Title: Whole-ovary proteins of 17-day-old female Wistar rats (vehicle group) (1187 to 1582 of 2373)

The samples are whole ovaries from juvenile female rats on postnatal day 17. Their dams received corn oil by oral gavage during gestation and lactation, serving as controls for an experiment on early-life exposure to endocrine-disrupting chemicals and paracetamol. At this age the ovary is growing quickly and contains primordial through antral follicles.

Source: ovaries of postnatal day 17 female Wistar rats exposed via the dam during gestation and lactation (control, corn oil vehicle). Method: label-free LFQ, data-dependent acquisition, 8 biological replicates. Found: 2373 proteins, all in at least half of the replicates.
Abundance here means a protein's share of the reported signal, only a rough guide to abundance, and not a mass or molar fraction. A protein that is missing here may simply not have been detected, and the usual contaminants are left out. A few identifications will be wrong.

1187. Thumpd1	71 ppm
1188. Aimp1	71 ppm
1189. Slc25a10	70 ppm
1190. Hdhd3	70 ppm
1191. Cpne3	70 ppm
1192. Pxdn	70 ppm
1193. Maob	70 ppm
1194. Ap1b1	70 ppm
1195. Anxa7	70 ppm
1196. Srp68	69 ppm
1197. Sel1l	69 ppm
1198. Fetub	69 ppm
1199. Fam98a	69 ppm
1200. Vps4b	69 ppm
1201. Mta3	69 ppm
1202. Cops3	69 ppm
1203. Pgp	69 ppm
1204. Prpsap1	69 ppm
1205. Arf6	69 ppm
1206. Lgals3bp	69 ppm
1207. Dnajc3	69 ppm
1208. Metap1	68 ppm
1209. Ctsa	68 ppm
1210. Cpsf6	68 ppm
1211. Yars1	68 ppm
1212. Urad	68 ppm
1213. Acad9	68 ppm
1214. Timm17b	67 ppm
1215. Rnaseh2c	67 ppm
1216. Pon2	67 ppm
1217. Acads	67 ppm
1218. Samm50	67 ppm
1219. Pdxdc1	67 ppm
1220. Sfn	66 ppm
1221. Ugp2	66 ppm
1222. Coro1c	66 ppm
1223. Cygb	66 ppm
1224. Lman2	66 ppm
1225. Q5U2Q3 (Ester hydrolase C11orf54 homolog)	66 ppm
1226. Uba3	66 ppm
1227. Blvra	66 ppm
1228. Romo1	66 ppm
1229. Txndc12	66 ppm
1230. Dlst	66 ppm
1231. P20759 (Ig gamma-1 chain C region)	65 ppm
1232. Trim25	65 ppm
1233. Raly	65 ppm
1234. Adss	65 ppm
1235. Appl1	65 ppm
1236. Rangap1	64 ppm
1237. Ndufb10	64 ppm
1238. Dynlrb1	64 ppm
1239. Npm3	64 ppm
1240. Cnn2	64 ppm
1241. Utrn	64 ppm
1242. Tsfm	64 ppm
1243. Prpsap2	64 ppm
1244. Lamb2	63 ppm
1245. Rnpep	63 ppm
1246. Ncstn	63 ppm
1247. Dpt	63 ppm
1248. Snx2	63 ppm
1249. Stmn1	63 ppm
1250. Nup155	63 ppm
1251. Dab2	63 ppm
1252. Golph3	62 ppm
1253. Nup37	62 ppm
1254. Carm1	62 ppm
1255. Manf	62 ppm
1256. Jup	62 ppm
1257. Gclm	62 ppm
1258. Polr2e	61 ppm
1259. Srp72	61 ppm
1260. Mtch1	61 ppm
1261. Arf4	61 ppm
1262. Cryz	61 ppm
1263. Mpc1	61 ppm
1264. Cbx1	61 ppm
1265. Oas1a	61 ppm
1266. Lsm7	61 ppm
1267. Acsl1	61 ppm
1268. Crkl	61 ppm
1269. Cep290	61 ppm
1270. Hpcal1	60 ppm
1271. Rad21	60 ppm
1272. Krt19	60 ppm
1273. Iars2	60 ppm
1274. Enpep	60 ppm
1275. Aldh1l1	60 ppm
1276. Pccb	60 ppm
1277. Cstf2t	60 ppm
1278. Ctsz	60 ppm
1279. Ndufb9	60 ppm
1280. Pspc1	59 ppm
1281. Agk	59 ppm
1282. Eif4e2	59 ppm
1283. Mcm5	59 ppm
1284. Timm23	59 ppm
1285. LOC501282	59 ppm
1286. Pdk3	59 ppm
1287. Ubxn1	59 ppm
1288. Eif6	59 ppm
1289. Pgrmc1	59 ppm
1290. Pitpna	59 ppm
1291. Copz1	58 ppm
1292. Glod4	58 ppm
1293. Eif1ax	58 ppm
1294. Snx12	58 ppm
1295. Lamp2	58 ppm
1296. Cfh	58 ppm
1297. Memo1	58 ppm
1298. Hdac6	58 ppm
1299. Gm2a	58 ppm
1300. Glipr2	58 ppm
1301. Crip2	57 ppm
1302. Hexa	57 ppm
1303. Cluh	57 ppm
1304. Cndp2	57 ppm
1305. Ndufs4	57 ppm
1306. Kpna2	57 ppm
1307. Nup133	57 ppm
1308. Slc27a3	57 ppm
1309. Snx6	56 ppm
1310. Prkacb	56 ppm
1311. Stat3	56 ppm
1312. Dap3	56 ppm
1313. Mtap	56 ppm
1314. S100b	56 ppm
1315. Osbp	56 ppm
1316. Abhd12	56 ppm
1317. Lmcd1	56 ppm
1318. Dnajc11	56 ppm
1319. Fmod	56 ppm
1320. Vom2r57	56 ppm
1321. Ptov1	56 ppm
1322. Gnai2	55 ppm
1323. Hgs	55 ppm
1324. Ephx2	55 ppm
1325. Fbn2	55 ppm
1326. Elp3	55 ppm
1327. Tp53rkb	55 ppm
1328. Lama2	55 ppm
1329. Cab39	55 ppm
1330. Sar1b	55 ppm
1331. Papss1	55 ppm
1332. Cox5b	54 ppm
1333. Ociad1	54 ppm
1334. Napa	54 ppm
1335. Coro7	54 ppm
1336. Aqr	54 ppm
1337. Sord	54 ppm
1338. Eci3	54 ppm
1339. Ssbp1	53 ppm
1340. Foxo1	53 ppm
1341. Mccc2	53 ppm
1342. Serpina3k	53 ppm
1343. Eif2s2	53 ppm
1344. Hibch	53 ppm
1345. Plaa	53 ppm
1346. Tcea1	53 ppm
1347. Apeh	53 ppm
1348. Lcp1	53 ppm
1349. Tfg	52 ppm
1350. Pdcd6	52 ppm
1351. Fbxo6	52 ppm
1352. Ripor2/Ftl1	52 ppm
1353. Plod1	52 ppm
1354. Dnajc9	52 ppm
1355. Rcn2	52 ppm
1356. Ubqln2	52 ppm
1357. Maged2	52 ppm
1358. Comtd1	52 ppm
1359. Nol6	52 ppm
1360. Atp6v1e1	52 ppm
1361. Ptpn9	51 ppm
1362. Ndufa5	51 ppm
1363. Cdv3	51 ppm
1364. Purb	51 ppm
1365. G6pc	51 ppm
1366. Myg1	51 ppm
1367. Ckap5	51 ppm
1368. Ppp2r5d	51 ppm
1369. Trim5	51 ppm
1370. Npl	51 ppm
1371. Emc1	51 ppm
1372. Osgep	51 ppm
1373. Fhl1	51 ppm
1374. Eif4g2	51 ppm
1375. Ethe1	50 ppm
1376. Arg2	50 ppm
1377. Sugt1	50 ppm
1378. Cwf19l1	50 ppm
1379. P3h3	50 ppm
1380. Ehd4	50 ppm
1381. Psmg1	50 ppm
1382. Plin2	50 ppm
1383. Cdc37	50 ppm
1384. Uhrf1	50 ppm
1385. Ndrg3	50 ppm
1386. Emilin1	50 ppm
1387. Apoo	50 ppm
1388. Lama5	49 ppm
1389. Mcpt1	49 ppm
1390. Thbs1	49 ppm
1391. Eif2b2	49 ppm
1392. Slc25a24	49 ppm
1393. Rmdn2	49 ppm
1394. Cyfip1	49 ppm
1395. Map1b	49 ppm
1396. Itga6	49 ppm
1397. Ciapin1	49 ppm
1398. Picalm	49 ppm
1399. Ppp1r14b	49 ppm
1400. Capn1	48 ppm
1401. Galk2	48 ppm
1402. Col15a1	48 ppm
1403. Ndufv3	48 ppm
1404. Rps10	48 ppm
1405. Ascc3	48 ppm
1406. Ddc	48 ppm
1407. Hmgb3	48 ppm
1408. Ctsh	48 ppm
1409. Wasf1	48 ppm
1410. Nop58	48 ppm
1411. Rpa3	48 ppm
1412. Cnot2	47 ppm
1413. Tspo	47 ppm
1414. Prkar2a	47 ppm
1415. Dpm1	47 ppm
1416. Map1	47 ppm
1417. Amh	47 ppm
1418. Ublcp1	47 ppm
1419. Gphn	47 ppm
1420. Ubxn4	47 ppm
1421. Trappc8	47 ppm
1422. Mtarc2	47 ppm
1423. Cstf3	47 ppm
1424. Etfdh	47 ppm
1425. Bckdhb	47 ppm
1426. Apcs	47 ppm
1427. Gpc4	47 ppm
1428. Nudt2	47 ppm
1429. Rbm15	46 ppm
1430. Bckdha	46 ppm
1431. Aga	46 ppm
1432. Ufl1	46 ppm
1433. Tmed7	46 ppm
1434. Gca	46 ppm
1435. Ppp1r7	46 ppm
1436. Pfdn5	46 ppm
1437. Nup205	46 ppm
1438. Wdr5	45 ppm
1439. Phpt1	45 ppm
1440. Usp47	45 ppm
1441. Csrp2	45 ppm
1442. Nudt5	45 ppm
1443. Cdk4	45 ppm
1444. Eif1a	44 ppm
1445. Pycr3	44 ppm
1446. Fkbp5	44 ppm
1447. Pcmt1	44 ppm
1448. Poglut1	44 ppm
1449. Psmd4	44 ppm
1450. Cyb5b	44 ppm
1451. Dnajb11	44 ppm
1452. Srp54	44 ppm
1453. Hmgcl	44 ppm
1454. Lmnb2	44 ppm
1455. Adpgk	44 ppm
1456. Gbp2	44 ppm
1457. Cyp51a1	44 ppm
1458. Sfr1	44 ppm
1459. Tsnax	43 ppm
1460. Twf1	43 ppm
1461. Akt1	43 ppm
1462. Csde1	43 ppm
1463. Mcts1	43 ppm
1464. Gpd2	43 ppm
1465. Nhp2	43 ppm
1466. Esyt1	43 ppm
1467. Ooep	43 ppm
1468. Adprs	43 ppm
1469. Lasp1	43 ppm
1470. Enoph1	43 ppm
1471. Ufm1	43 ppm
1472. Gbe1	43 ppm
1473. Ndufv2	43 ppm
1474. Pabpc4	43 ppm
1475. Xdh	42 ppm
1476. Nfix	42 ppm
1477. Zbed3	42 ppm
1478. Rpe	42 ppm
1479. Cfap20	42 ppm
1480. Fut11	42 ppm
1481. Khdc3	42 ppm
1482. Arl1	42 ppm
1483. Rps6ka3	42 ppm
1484. Lipa	42 ppm
1485. Sub1	42 ppm
1486. Uso1	42 ppm
1487. Tpm3	41 ppm
1488. Msi2	41 ppm
1489. Idi1	41 ppm
1490. Eif2a	41 ppm
1491. Ada	41 ppm
1492. Mapk14	41 ppm
1493. Grhpr	41 ppm
1494. Cul3	41 ppm
1495. Cpne1	41 ppm
1496. Marcks	41 ppm
1497. Cdc16	41 ppm
1498. Mfge8	41 ppm
1499. A2m	41 ppm
1500. Ice2	41 ppm
1501. Ppic	41 ppm
1502. Smarcd2	41 ppm
1503. Ttc38	40 ppm
1504. Siae	40 ppm
1505. Tpm2	40 ppm
1506. Sumo2/Sumo3	40 ppm
1507. Ube2m	40 ppm
1508. Naa15	40 ppm
1509. Igfbp7	40 ppm
1510. Qrich1	40 ppm
1511. Colgalt1	40 ppm
1512. Hyi	40 ppm
1513. Uap1	39 ppm
1514. Lxn	39 ppm
1515. Sult1a1	39 ppm
1516. Nampt	39 ppm
1517. Farp1	39 ppm
1518. Ccdc47	39 ppm
1519. Klc1	39 ppm
1520. Snx3	39 ppm
1521. Timm50	39 ppm
1522. Fubp3	39 ppm
1523. Sec24a	39 ppm
1524. Bud31	39 ppm
1525. Akap12	39 ppm
1526. Acot9	39 ppm
1527. Casp6	39 ppm
1528. Rbpms	39 ppm
1529. Adrm1	39 ppm
1530. Cenpv	39 ppm
1531. Fen1	39 ppm
1532. Pdpr	39 ppm
1533. Cpox	38 ppm
1534. Nudcd1	38 ppm
1535. Clta	38 ppm
1536. Enpp1	38 ppm
1537. Spart	38 ppm
1538. Usp10	38 ppm
1539. Csnk1a1	38 ppm
1540. Sil1	38 ppm
1541. Aldh4a1	38 ppm
1542. Trmt112	38 ppm
1543. Comt	37 ppm
1544. Pyroxd2	37 ppm
1545. Trip12	37 ppm
1546. Tomm22	37 ppm
1547. Cmas	37 ppm
1548. Csnk2b	37 ppm
1549. Pin4	37 ppm
1550. Ppm1g	37 ppm
1551. Gar1	37 ppm
1552. Mbd3	37 ppm
1553. Tbcb	37 ppm
1554. Npm2	37 ppm
1555. Tbca	37 ppm
1556. Wdr82	37 ppm
1557. Eif2b1	37 ppm
1558. Gatad2b	37 ppm
1559. Lhpp	37 ppm
1560. Tbc1d15	37 ppm
1561. Pfdn6	36 ppm
1562. Efl1	36 ppm
1563. Emc2	36 ppm
1564. Oxsr1	36 ppm
1565. Gss	36 ppm
1566. Impdh1	36 ppm
1567. Ppm1b	36 ppm
1568. Ubqln4	36 ppm
1569. Dnaja3	36 ppm
1570. Idh3g	36 ppm
1571. Rbp4	36 ppm
1572. Cfl2	36 ppm
1573. Serpind1	35 ppm
1574. Gpam	35 ppm
1575. Ptrh2	35 ppm
1576. Aip	35 ppm
1577. Utp14a	35 ppm
1578. Drg2	35 ppm
1579. Gda	35 ppm
1580. Bzw2	35 ppm
1581. Polr2c	35 ppm
1582. Casp7	35 ppm